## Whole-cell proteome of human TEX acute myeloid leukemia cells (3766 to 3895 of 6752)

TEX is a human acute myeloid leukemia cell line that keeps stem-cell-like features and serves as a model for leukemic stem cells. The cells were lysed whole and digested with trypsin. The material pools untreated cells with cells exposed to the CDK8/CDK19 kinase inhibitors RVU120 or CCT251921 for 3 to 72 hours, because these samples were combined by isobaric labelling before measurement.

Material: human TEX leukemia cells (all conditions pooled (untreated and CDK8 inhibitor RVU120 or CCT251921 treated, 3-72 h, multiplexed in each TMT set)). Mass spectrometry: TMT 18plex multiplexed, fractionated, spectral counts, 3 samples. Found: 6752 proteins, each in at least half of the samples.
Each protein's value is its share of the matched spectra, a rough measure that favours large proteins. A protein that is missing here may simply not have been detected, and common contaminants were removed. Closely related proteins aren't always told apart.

| Rank | Gene | Protein name | Abundance (ppm) |
| --- | --- | --- | --- |
| 3766 | HDGFL3 | Hepatoma-derived growth factor-related protein 3 | 63 |
| 3767 | ATP2B4 | Plasma membrane calcium-transporting ATPase 4 | 63 |
| 3768 | EPM2AIP1 | EPM2A-interacting protein 1 | 63 |
| 3769 | ENGASE | Cytosolic endo-beta-N-acetylglucosaminidase | 63 |
| 3770 | CCNH | Cyclin-H | 63 |
| 3771 | SLC2A3/SLC2A14 | Solute carrier family 2, facilitated glucose transporter member 3 | 63 |
| 3772 | SRP19 | Signal recognition particle 19 kDa protein | 63 |
| 3773 | NF2 | Merlin | 63 |
| 3774 | DCTN3 | Dynactin subunit 3 | 63 |
| 3775 | MSTO1 | Protein misato homolog 1 | 63 |
| 3776 | NSMCE4A | Non-structural maintenance of chromosomes element 4 homolog A | 63 |
| 3777 | BPNT2 | Golgi-resident adenosine 3',5'-bisphosphate 3'-phosphatase | 60 |
| 3778 | MRPL52 | Large ribosomal subunit protein mL52 | 60 |
| 3779 | RHOT1 | Mitochondrial Rho GTPase 1 | 60 |
| 3780 | HSPA2 | Heat shock-related 70 kDa protein 2 | 60 |
| 3781 | STX4 | Syntaxin-4 | 60 |
| 3782 | CDK7 | Cyclin-dependent kinase 7 | 60 |
| 3783 | ZWILCH | Protein zwilch homolog | 60 |
| 3784 | GCC1 | GRIP and coiled-coil domain-containing protein 1 | 60 |
| 3785 | PPHLN1 | Periphilin-1 | 60 |
| 3786 | PPP1R2/PPP1R2B | Protein phosphatase inhibitor 2 | 60 |
| 3787 | GRK5/GRK6 | G protein-coupled receptor kinase 5 | 60 |
| 3788 | MRPS6 | Small ribosomal subunit protein bS6m | 60 |
| 3789 | MPHOSPH8 | M-phase phosphoprotein 8 | 60 |
| 3790 | SUMO3 | Small ubiquitin-related modifier 3 | 60 |
| 3791 | RAB5B | Ras-related protein Rab-5B | 60 |
| 3792 | LAT2 | Linker for activation of T-cells family member 2 | 60 |
| 3793 | PHC2 | Polyhomeotic-like protein 2 | 60 |
| 3794 | NMRAL1 | NmrA-like family domain-containing protein 1 | 60 |
| 3795 | PHF20L1 | PHD finger protein 20-like protein 1 | 60 |
| 3796 | DDHD1 | Phospholipase DDHD1 | 60 |
| 3797 | RASGRP4 | RAS guanyl-releasing protein 4 | 60 |
| 3798 | UBE2Q1 | Ubiquitin-conjugating enzyme E2 Q1 | 60 |
| 3799 | WDR76 | WD repeat-containing protein 76 | 60 |
| 3800 | VPS50 | Syndetin | 60 |
| 3801 | RHOT2 | Mitochondrial Rho GTPase 2 | 60 |
| 3802 | ZNG1F/ZNG1C/ZNG1E/… | Zinc-regulated GTPase metalloprotein activator 1F | 60 |
| 3803 | SLC7A5/SLC7A6/SLC7A7 | Large neutral amino acids transporter small subunit 1 | 60 |
| 3804 | NEDD1 | Protein NEDD1 | 60 |
| 3805 | RAB37/RAB26 | Ras-related protein Rab-37 | 60 |
| 3806 | PPOX | Protoporphyrinogen oxidase | 60 |
| 3807 | SCFD2 | Sec1 family domain-containing protein 2 | 60 |
| 3808 | TLK1 | Serine/threonine-protein kinase tousled-like 1 | 60 |
| 3809 | TOMM5 | Mitochondrial import receptor subunit TOM5 homolog | 60 |
| 3810 | TAF2 | Transcription initiation factor TFIID subunit 2 | 60 |
| 3811 | UBL4A | Ubiquitin-like protein 4A | 60 |
| 3812 | CHMP1A | Charged multivesicular body protein 1a | 60 |
| 3813 | PLXDC2 | Plexin domain-containing protein 2 | 60 |
| 3814 | CHCHD5 | Coiled-coil-helix-coiled-coil-helix domain-containing protein 5 | 60 |
| 3815 | QPRT | Nicotinate-nucleotide pyrophosphorylase [carboxylating] | 60 |
| 3816 | COMMD9 | COMM domain-containing protein 9 | 60 |
| 3817 | POLR2D | DNA-directed RNA polymerase II subunit RPB4 | 60 |
| 3818 | CPNE3/CPNE6/CPNE8/… | Copine-3 | 60 |
| 3819 | BAG1 | BAG family molecular chaperone regulator 1 | 60 |
| 3820 | NPC1 | NPC intracellular cholesterol transporter 1 | 60 |
| 3821 | WDR77 | Methylosome protein WDR77 | 60 |
| 3822 | SIL1 | Nucleotide exchange factor SIL1 | 60 |
| 3823 | REXO4 | RNA exonuclease 4 | 60 |
| 3824 | ZFP36L2/ZFP36L1 | mRNA decay activator protein ZFP36L2 | 60 |
| 3825 | AP5Z1 | AP-5 complex subunit zeta-1 | 60 |
| 3826 | RILPL1/RILPL2 | RILP-like protein 1 | 60 |
| 3827 | SIRT5 | NAD-dependent protein deacylase sirtuin-5, mitochondrial | 60 |
| 3828 | POLG2 | DNA polymerase subunit gamma-2 | 60 |
| 3829 | GOSR1 | Golgi SNAP receptor complex member 1 | 60 |
| 3830 | MAP3K7 | Mitogen-activated protein kinase kinase kinase 7 | 60 |
| 3831 | LYPLA1 | Acyl-protein thioesterase 1 | 60 |
| 3832 | MED6 | Mediator of RNA polymerase II transcription subunit 6 | 60 |
| 3833 | KIAA2013 | Uncharacterized protein KIAA2013 | 60 |
| 3834 | HS1BP3 | HCLS1-binding protein 3 | 60 |
| 3835 | PRPSAP1 | Phosphoribosyl pyrophosphate synthase-associated protein 1 | 60 |
| 3836 | TEX30 | Testis-expressed protein 30 | 60 |
| 3837 | Mgu | Uroporphyrinogen-III synthase | 60 |
| 3838 | SIRT2 | NAD-dependent protein deacetylase sirtuin-2 | 60 |
| 3839 | SCAMP2 | Secretory carrier-associated membrane protein 2 | 60 |
| 3840 | MCEE | Methylmalonyl-CoA epimerase, mitochondrial | 60 |
| 3841 | KIDINS220 | Kinase D-interacting substrate of 220 kDa | 60 |
| 3842 | PNKD | Probable thioesterase PNKD | 60 |
| 3843 | PIK3CA | Phosphatidylinositol 4,5-bisphosphate 3-kinase catalytic subunit alpha isoform | 60 |
| 3844 | DIPK2A | Divergent protein kinase domain 2A | 60 |
| 3845 | HTRA2/HTRA3 | Serine protease HTRA2, mitochondrial | 60 |
| 3846 | CASP7 | Caspase-7 | 60 |
| 3847 | RNASE2 | Non-secretory ribonuclease | 60 |
| 3848 | SRFBP1 | Serum response factor-binding protein 1 | 60 |
| 3849 | DUSP12 | Dual specificity protein phosphatase 12 | 60 |
| 3850 | MYD88 | Myeloid differentiation primary response protein MyD88 | 60 |
| 3851 | ATF7 | Cyclic AMP-dependent transcription factor ATF-7 | 60 |
| 3852 | NSRP1 | Nuclear speckle splicing regulatory protein 1 | 60 |
| 3853 | RARS2 | Probable arginine--tRNA ligase, mitochondrial | 60 |
| 3854 | OSBPL5 | Oxysterol-binding protein-related protein 5 | 60 |
| 3855 | WASHC1/WASH3P/WASH2P | WASH complex subunit 1 | 60 |
| 3856 | COPZ1 | Coatomer subunit zeta-1 | 60 |
| 3857 | PPP4R1 | Serine/threonine-protein phosphatase 4 regulatory subunit 1 | 60 |
| 3858 | ENOPH1 | Enolase-phosphatase E1 | 60 |
| 3859 | KDM3A | Lysine-specific demethylase 3A | 60 |
| 3860 | NDUFB4 | NADH dehydrogenase [ubiquinone] 1 beta subcomplex subunit 4 | 60 |
| 3861 | DOK3 | Docking protein 3 | 60 |
| 3862 | FN3KRP | Ketosamine-3-kinase | 60 |
| 3863 | YEATS4 | YEATS domain-containing protein 4 | 60 |
| 3864 | BLOC1S5 | Biogenesis of lysosome-related organelles complex 1 subunit 5 | 60 |
| 3865 | TUSC3/MAGT1 | Dolichyl-diphosphooligosaccharide--protein glycosyltransferase subunit TUSC3 | 60 |
| 3866 | ACVR1B/TGFBR1/ACVR1C | Activin receptor type-1B | 60 |
| 3867 | TOR1A | Torsin-1A | 60 |
| 3868 | SMAD4 | Mothers against decapentaplegic homolog 4 | 60 |
| 3869 | MARS2 | Methionine--tRNA ligase, mitochondrial | 60 |
| 3870 | ZBTB1 | Zinc finger and BTB domain-containing protein 1 | 60 |
| 3871 | CDK13 | Cyclin-dependent kinase 13 | 60 |
| 3872 | CNK3/IPCEF1/CNKSR3/IPCEF1 | CNK3/IPCEF1 fusion protein | 60 |
| 3873 | SNRPC | U1 small nuclear ribonucleoprotein C | 60 |
| 3874 | QPCTL | Glutaminyl-peptide cyclotransferase-like protein | 60 |
| 3875 | BDH2 | Dehydrogenase/reductase SDR family member 6 | 60 |
| 3876 | GTF2H4 | General transcription factor IIH subunit 4 | 60 |
| 3877 | PTRH2 | Peptidyl-tRNA hydrolase 2, mitochondrial | 60 |
| 3878 | PIGK | GPI-anchor transamidase | 60 |
| 3879 | YY2 | Transcription factor YY2 | 60 |
| 3880 | PMS1 | PMS1 protein homolog 1 | 60 |
| 3881 | MRPL23 | Large ribosomal subunit protein uL23m | 60 |
| 3882 | POLR2G | DNA-directed RNA polymerase II subunit RPB7 | 58 |
| 3883 | RUNX3 | Runt-related transcription factor 3 | 58 |
| 3884 | ACTR5 | Actin-related protein 5 | 58 |
| 3885 | SYNRG | Synergin gamma | 58 |
| 3886 | AKAP8L | A-kinase anchor protein 8-like | 58 |
| 3887 | GTF2E1 | General transcription factor IIE subunit 1 | 58 |
| 3888 | WBP2 | WW domain-binding protein 2 | 58 |
| 3889 | MLST8 | Target of rapamycin complex subunit LST8 | 58 |
| 3890 | ANTXR2 | Anthrax toxin receptor 2 | 58 |
| 3891 | SLX9 | Ribosome biogenesis protein SLX9 homolog | 58 |
| 3892 | CCM2 | Cerebral cavernous malformations 2 protein | 58 |
| 3893 | ZBED4 | Zinc finger BED domain-containing protein 4 | 58 |
| 3894 | GCLM | Glutamate--cysteine ligase regulatory subunit | 58 |
| 3895 | PRKCI | Protein kinase C iota type | 58 |